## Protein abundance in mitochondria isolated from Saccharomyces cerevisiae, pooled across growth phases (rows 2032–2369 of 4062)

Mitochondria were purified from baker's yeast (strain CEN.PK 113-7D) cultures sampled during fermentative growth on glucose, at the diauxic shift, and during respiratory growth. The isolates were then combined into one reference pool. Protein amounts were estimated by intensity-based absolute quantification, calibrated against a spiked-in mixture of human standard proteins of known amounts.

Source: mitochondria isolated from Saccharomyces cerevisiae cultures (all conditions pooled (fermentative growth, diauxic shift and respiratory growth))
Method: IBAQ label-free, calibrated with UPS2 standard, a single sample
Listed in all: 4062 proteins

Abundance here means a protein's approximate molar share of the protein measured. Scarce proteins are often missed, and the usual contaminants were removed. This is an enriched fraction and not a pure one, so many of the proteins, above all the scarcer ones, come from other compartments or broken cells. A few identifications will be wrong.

| Symbol | Abundance (ppm) | Annotated in |
| --- | --- | --- |
| GIP4 | 8.7 | cytoplasm |
| PFA4 | 8.7 | endoplasmic reticulum |
| YKL133C | 8.7 | membrane |
| DEF1 | 8.7 | cytoplasm and nucleus |
| SPT3 | 8.7 | nucleus and cytoplasm |
| NMT1 | 8.7 | cytoplasm |
| ERV41 | 8.7 | endoplasmic reticulum and Golgi |
| BRO1 | 8.6 | cytoplasm and endosome |
| NOP6 | 8.6 | nucleus and nucleolus |
| HSP31 | 8.6 | cytoplasm and p-body |
| SMC3 | 8.6 | nucleus and chromosome |
| PPN1 | 8.6 | vacuole and cytoplasm |
| PEX29 | 8.5 | peroxisome |
| KOG1 | 8.5 | cell membrane and vacuole |
| NSA2 | 8.5 | nucleus and nucleolus |
| FLC2 | 8.5 | endoplasmic reticulum |
| ATP16 | 8.5 | mitochondrion |
| URA8 | 8.5 | cytoplasm |
| HRK1 | 8.4 | cytoplasm |
| IST1 | 8.4 | cytoplasm and endosome |
| LOA1 | 8.4 | lipid droplet and endoplasmic reticulum |
| IES6 | 8.4 | nucleus |
| BOS1 | 8.4 | Golgi and endoplasmic reticulum |
| UTP13 | 8.4 | nucleus and nucleolus |
| TRZ1 | 8.4 | cytoplasm and nucleus |
| KRE5 | 8.4 | endoplasmic reticulum |
| TUB3 | 8.4 | cytoplasm and cytoskeleton |
| RRP1 | 8.4 | nucleus and nucleolus |
| YGL140C | 8.4 | membrane |
| CAP2 | 8.3 | cytoplasm and cytoskeleton |
| PUT4 | 8.3 | membrane |
| UTP11 | 8.3 | nucleus and nucleolus |
| MDM12 | 8.3 | mitochondrion and endoplasmic reticulum |
| GCN1 | 8.3 | cytoplasm |
| NUP159 | 8.2 | nucleus and nuclear pore complex |
| VPS4 | 8.2 | endosome membrane |
| NCR1 | 8.2 | vacuole |
| OSW7 | 8.2 |  |
| SOF1 | 8.2 | nucleus and nucleolus |
| CDC9 | 8.2 | mitochondrion and nucleus |
| SWH1 | 8.2 | Golgi and nucleus |
| SEC15 | 8.2 | cytoplasm and cell membrane |
| MCP1 | 8.1 | mitochondrion |
| ASG1 | 8.1 | nucleus |
| AEP3 | 8.1 | mitochondrion |
| PDP3 | 8.1 | nucleus and cytoplasm |
| BRE5 | 8.1 |  |
| RCR1 | 8.1 | endoplasmic reticulum |
| PTR3 | 8 | cell membrane |
| TAF8 | 8 | nucleus |
| SCS3 | 8 | endoplasmic reticulum |
| BEM1 | 8 | cytoplasm and cytoskeleton |
| YPR063C | 8 | endoplasmic reticulum |
| NAM7 | 8 | cytoplasm |
| ALG3 | 8 | endoplasmic reticulum |
| VRP1 | 8 | cytoplasm and cytoskeleton |
| PTK2 | 8 | nucleus and cytoplasm |
| YNL320W | 8 | mitochondrion |
| SFA1 | 8 | cytoplasm and mitochondrion |
| TOR2 | 7.9 | cell membrane and vacuole |
| EOS1 | 7.9 | endoplasmic reticulum |
| NAS6 | 7.9 |  |
| SMD1 | 7.9 | nucleus and cytoplasm |
| MON2 | 7.9 | Golgi |
| UTP30 | 7.9 | nucleus and nucleolus |
| PMT6 | 7.8 | endoplasmic reticulum |
| MOB1 | 7.8 | cytoplasm and nucleus |
| PEP1 | 7.8 | Golgi and prevacuolar compartment membrane |
| HIP1 | 7.8 | membrane |
| QNS1 | 7.8 |  |
| EXO84 | 7.8 | cytoplasmic vesicle and secretory vesicle |
| NUP120 | 7.8 | nucleus and nuclear pore complex |
| NMD3 | 7.7 | cytoplasm and nucleus |
| BUD2 | 7.7 |  |
| MCM3 | 7.7 | nucleus |
| HRP1 | 7.7 | cytoplasm and nucleus |
| SSF1 | 7.7 | nucleus and nucleolus |
| APL3 | 7.7 | cell membrane and membrane |
| YLR118C | 7.7 | cytoplasm and nucleus |
| NPA3 | 7.7 | cytoplasm |
| SSD1 | 7.7 |  |
| SED5 | 7.6 | membrane and Golgi |
| TFC3 | 7.6 | nucleus and mitochondrion |
| YAR1 | 7.5 |  |
| YKL033W-A | 7.5 |  |
| IOC3 | 7.5 | nucleus |
| RFC3 | 7.5 | nucleus |
| DIM1 | 7.5 | cytoplasm and nucleus |
| YJL049W | 7.5 |  |
| YAF9 | 7.5 | cytoplasm and nucleus |
| YGR122W | 7.5 |  |
| SEC39 | 7.5 | endoplasmic reticulum |
| TRM5 | 7.4 | mitochondrion and nucleus |
| SPC42 | 7.4 | nucleus and cytoplasm |
| ISA2 | 7.4 | mitochondrion |
| DOP1 | 7.4 | Golgi |
| RPB8 | 7.4 | nucleus |
| SEC20 | 7.4 | endoplasmic reticulum |
| MOT1 | 7.4 | mitochondrion and nucleus |
| TRS31 | 7.4 | Golgi and endoplasmic reticulum |
| ZPR1 | 7.4 | cytoplasm and nucleus |
| SMD2 | 7.3 | nucleus and cytoplasm |
| YGL242C | 7.3 |  |
| RRG8 | 7.3 | mitochondrion |
| BOR1 | 7.3 | cell membrane and vacuole |
| PUF4 | 7.3 |  |
| PNP1 | 7.3 |  |
| AI1 | 7.3 | mitochondrion |
| IRR1 | 7.2 | nucleus and chromosome |
| TOR1 | 7.2 | cell membrane and vacuole |
| KIN2 | 7.2 | cytoplasm and cell membrane |
| SPO14 | 7.2 |  |
| NUP100 | 7.1 | nucleus and nuclear pore complex |
| MSC2 | 7.1 | endoplasmic reticulum and nucleus |
| PUP1 | 7.1 | cytoplasm and nucleus |
| YOR283W | 7.1 | cytoplasm and nucleus |
| DNF1 | 7.1 | cell membrane and endosome membrane |
| APS1 | 7.1 | cytoplasm and nucleus |
| MDM1 | 7.1 | cytoplasm |
| NGR1 | 7.1 |  |
| RPO21 | 7.1 | nucleus |
| PPZ1 | 7.1 |  |
| NUP60 | 7.1 | nucleus and nuclear pore complex |
| DNF2 | 7.1 | cell membrane |
| THI72 | 7 | membrane |
| YMR130W | 7 |  |
| ITC1 | 7 | nucleus |
| RSA4 | 7 | nucleus and nucleolus |
| MSC3 | 7 | cell membrane |
| HAL5 | 7 |  |
| REX4 | 7 | nucleus |
| UTP7 | 7 | nucleus and nucleolus |
| DIP2 | 6.9 | nucleus and nucleolus |
| ENV7 | 6.9 | vacuole |
| UIP4 | 6.9 | endoplasmic reticulum and mitochondrion |
| YLR307C-A | 6.9 |  |
| ALG8 | 6.9 | endoplasmic reticulum |
| MNN5 | 6.9 | Golgi |
| DCS2 | 6.9 | cytoplasm and perinuclear region |
| ORC1 | 6.9 | nucleus |
| LAC1 | 6.9 | endoplasmic reticulum |
| CDC24 | 6.9 |  |
| RRP9 | 6.9 | nucleus and nucleolus |
| RIX7 | 6.9 | nucleus and nucleolus |
| GLO2 | 6.9 | cytoplasm |
| VMR1 | 6.9 | vacuole |
| URE2 | 6.9 | cytoplasm |
| APL1 | 6.9 | cell membrane and membrane |
| COX18 | 6.9 | mitochondrion |
| PHO13 | 6.8 |  |
| PET309 | 6.8 | mitochondrion |
| RRG9 | 6.8 | mitochondrion |
| TPA1 | 6.8 | nucleus |
| DOA4 | 6.8 | cytoplasm and late endosome membrane |
| GAB1 | 6.8 | endoplasmic reticulum |
| CTR9 | 6.8 | nucleus and nucleoplasm |
| CNM67 | 6.8 | cytoplasm and cytoskeleton |
| APL6 | 6.8 | Golgi and cytoplasmic vesicle |
| HEH2 | 6.8 | nucleus |
| CNE1 | 6.8 | endoplasmic reticulum |
| NPY1 | 6.8 | peroxisome |
| SIF2 | 6.8 | nucleus |
| FMP27 | 6.8 | cell membrane and endoplasmic reticulum |
| MLC2 | 6.7 | bud neck |
| LYP1 | 6.7 | membrane |
| YHR112C | 6.7 |  |
| JIP4 | 6.7 |  |
| RNY1 | 6.7 | vacuole and cytoplasm |
| SEN54 | 6.7 | nucleus and endomembrane system |
| PPH22 | 6.7 |  |
| YDL177C | 6.7 |  |
| YER079W | 6.7 |  |
| SIN3 | 6.7 | nucleus |
| DAL7 | 6.7 | peroxisome |
| TFC7 | 6.7 | nucleus |
| MLP2 | 6.7 | nucleus and cytoplasm |
| DPH6 | 6.7 | cytoplasm |
| YGP1 | 6.6 | secreted |
| SAC7 | 6.6 | cytoplasm and cytoskeleton |
| RRP15 | 6.6 | nucleus and nucleolus |
| ULP1 | 6.6 |  |
| SEN2 | 6.6 | nucleus and endomembrane system |
| VAM7 | 6.6 | vacuole |
| TSL1 | 6.6 | cytoplasm |
| PWP2 | 6.6 | nucleus and nucleolus |
| SRC1 | 6.6 | nucleus |
| MOD5 | 6.6 | cytoplasm and mitochondrion |
| SUB1 | 6.6 | nucleus |
| BXI1 | 6.6 | endoplasmic reticulum and vacuole |
| CSC1 | 6.6 | membrane |
| VPS29 | 6.5 |  |
| IES3 | 6.5 | nucleus |
| PAL1 | 6.5 | cell membrane |
| CAB3 | 6.5 | cytoplasm |
| YAP1802 | 6.5 | bud and bud neck |
| DGA1 | 6.5 | lipid droplet and endoplasmic reticulum |
| TUB1 | 6.5 | cytoplasm and cytoskeleton |
| SWI3 | 6.5 | nucleus |
| NET1 | 6.5 | nucleus and nucleolus |
| YEH2 | 6.4 | cell membrane |
| YNL095C | 6.4 | membrane |
| SHO1 | 6.4 | cell membrane and bud |
| TVP38 | 6.4 | Golgi |
| NCE103 | 6.4 | cytoplasm and nucleus |
| IMP1 | 6.4 | mitochondrion |
| UTP6 | 6.4 | nucleus and nucleolus |
| DUG2 | 6.4 | cytoplasm and nucleus |
| PTH1 | 6.4 | mitochondrion |
| YPK9 | 6.4 | vacuole |
| YPR127W | 6.4 | cytoplasm and nucleus |
| PAC10 | 6.4 |  |
| LDH1 | 6.4 | lipid droplet |
| VPS60 | 6.4 | endosome membrane and vacuole |
| MSS18 | 6.4 | mitochondrion |
| EAP1 | 6.3 | cytoplasm |
| EXG2 | 6.3 | cell membrane |
| DBP10 | 6.3 | nucleus and nucleolus |
| ATG40 | 6.3 | endoplasmic reticulum and preautophagosomal structure membrane |
| BRN1 | 6.3 | nucleus and cytoplasm |
| GRX3 | 6.3 |  |
| SSF2 | 6.3 | nucleus and nucleolus |
| TFC4 | 6.3 | nucleus |
| CCA1 | 6.2 | mitochondrion and cytoplasm |
| CBK1 | 6.2 |  |
| RTT106 | 6.2 | nucleus and chromosome |
| RSM26 | 6.2 | mitochondrion |
| SEC6 | 6.2 | cytoplasm |
| YPD1 | 6.1 | cytoplasm and nucleus |
| NOP4 | 6.1 | nucleus and nucleolus |
| URA3 | 6.1 |  |
| MCM2 | 6.1 | nucleus |
| ISW2 | 6.1 | nucleus |
| PET494 | 6.1 | mitochondrion |
| FDH1 | 6.1 | cytoplasm |
| NOG2 | 6.1 | nucleus and nucleolus |
| RSC30 | 6.1 | nucleus |
| AAH1 | 6.1 | cytoplasm and nucleus |
| STO1 | 6.1 | nucleus and cytoplasm |
| PPZ2 | 6 |  |
| TRI1 | 6 | cytoplasm and nucleus |
| YHR127W | 6 |  |
| ORC4 | 6 | nucleus |
| ALD3 | 6 | cytoplasm |
| VFA1 | 6 | cytoplasm and endosome |
| CDC25 | 6 | membrane |
| CDC53 | 6 | cytoplasm and nucleus |
| PEP3 | 6 | vacuole |
| UBX7 | 6 | endoplasmic reticulum |
| SDS23 | 6 | cytoplasm and nucleus |
| AVT7 | 6 | vacuole |
| FPS1 | 5.9 | membrane |
| RTG1 | 5.9 | nucleus |
| UBC8 | 5.9 | cytoplasm |
| NOT3 | 5.8 | cytoplasm and nucleus |
| EPS1 | 5.8 | endoplasmic reticulum |
| EFM5 | 5.8 | cytoplasm |
| UBP1 | 5.8 |  |
| DEG1 | 5.8 | nucleus |
| GSY2 | 5.8 | cytoplasm and cytosol |
| CDC55 | 5.8 |  |
| SHE3 | 5.8 | endoplasmic reticulum |
| RTC5 | 5.8 | cytoplasm |
| ESA1 | 5.8 |  |
| RSA3 | 5.8 | nucleus and nucleolus |
| MCM6 | 5.8 | nucleus |
| IPI3 | 5.8 | nucleus |
| MCM7 | 5.7 | cytoplasm and nucleus |
| GPI13 | 5.7 | endoplasmic reticulum |
| AXL1 | 5.7 | bud neck |
| YLR001C | 5.7 | vacuole |
| LAM5 | 5.7 | endoplasmic reticulum |
| VAM6 | 5.7 | vacuole |
| MRK1 | 5.7 |  |
| GDH2 | 5.7 |  |
| RIO2 | 5.7 | cytoplasm and nucleus |
| SNX4 | 5.7 | cytoplasm and cytosol |
| GUT1 | 5.7 |  |
| LSB1 | 5.7 | cytoplasm and nucleus |
| CRM1 | 5.7 | nucleus and cytoplasm |
| APP1 | 5.7 | cytoplasm and cytoskeleton |
| KIC1 | 5.7 |  |
| HIR2 | 5.6 | nucleus and chromosome |
| MSS4 | 5.6 | cell membrane |
| AZF1 | 5.6 | nucleus and cytoplasm |
| NAB3 | 5.6 | nucleus and nucleoplasm |
| AKR1 | 5.6 | early endosome membrane and Golgi |
| PCM1 | 5.6 | cytoplasm and nucleus |
| ROK1 | 5.6 | nucleus and nucleolus |
| MDM20 | 5.6 | cytoplasm |
| ALG13 | 5.6 | endoplasmic reticulum |
| SEC9 | 5.6 |  |
| MRPL7 | 5.6 | mitochondrion |
| SUN4 | 5.6 | secreted and cell wall |
| IMP3 | 5.5 | nucleus and nucleolus |
| SIM1 | 5.5 | secreted and cell wall |
| MEP2 | 5.5 | cell membrane |
| HRR25 | 5.5 | cytoplasm and nucleus |
| PEX31 | 5.5 | peroxisome |
| OPY1 | 5.5 | cell membrane and cytoplasm |
| PRM15 | 5.5 | cytoplasm and nucleus |
| KIN28 | 5.5 | nucleus |
| CET1 | 5.5 | nucleus |
| TRM112 | 5.5 | cytoplasm and nucleus |
| BDS1 | 5.4 |  |
| BNI5 | 5.4 | cytoplasm and bud neck |
| BUD22 | 5.4 | nucleus |
| SCH9 | 5.4 |  |
| GRE2 | 5.4 | cytoplasm and nucleus |
| ANR2 | 5.4 | lipid droplet |
| BEM2 | 5.4 |  |
| SPN1 | 5.3 | nucleus |
| ERV15 | 5.3 | membrane |
| PIN3 | 5.3 | cytoplasm and nucleus |
| PAF1 | 5.3 | nucleus and nucleoplasm |
| CSG2 | 5.3 | endoplasmic reticulum |
| PRS2 | 5.3 | cytoplasm |
| SEN1 | 5.3 | nucleus |
| LIP1 | 5.3 | endoplasmic reticulum |
| TPS3 | 5.3 | cytoplasm |
| TAF4 | 5.3 | nucleus |
| NEO1 | 5.3 | endosome membrane and Golgi |
| HFI1 | 5.3 | nucleus |
| NUP53 | 5.3 | nucleus and nuclear pore complex |
| ADI1 | 5.3 | cytoplasm and nucleus |
| YAP1 | 5.3 | nucleus and cytoplasm |
| KTI12 | 5.3 | cytoplasm and nucleus |
| MOT2 | 5.3 | cytoplasm and nucleus |
| CBS1 | 5.2 | mitochondrion |
| SPT5 | 5.2 | nucleus and mitochondrion |
| NVJ1 | 5.2 | nucleus |
| SMM1 | 5.2 | cytoplasm and nucleus |
| YUR1 | 5.2 | Golgi |
| DDP1 | 5.2 | cytoplasm and nucleus |
| PDR1 | 5.2 | nucleus |
| YHR097C | 5.2 | cytoplasm and nucleus |
| SDS3 | 5.2 | nucleus |
| MET1 | 5.2 |  |
| SAP30 | 5.2 | nucleus |